ERVK-24 (Endogenous retrovirus group K member 24 Gag polyprotein), Homo sapiens

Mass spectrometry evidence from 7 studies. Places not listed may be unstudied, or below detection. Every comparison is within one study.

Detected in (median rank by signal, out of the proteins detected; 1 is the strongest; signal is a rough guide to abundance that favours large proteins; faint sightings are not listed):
- interventricular septum  rank 2500 of 5400 (1 study)
- pluripotent stem cells  rank 3000 of 5600 (1 study)
- HAP1 cells  rank 4700 of 7800 (2 studies, 4600 to 4800)
- trophectoderm-like cells  rank 5100 of 8600 (1 study)
- iPSC-derived cardiomyocytes  rank 7000 of 11000 (1 study)

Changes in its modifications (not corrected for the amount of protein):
- K429 acetylation (P63145): human HAP1 cells | HDAC3 knockout with catalytically inactive HDAC3 vs wild type | 2.6x higher (n=3)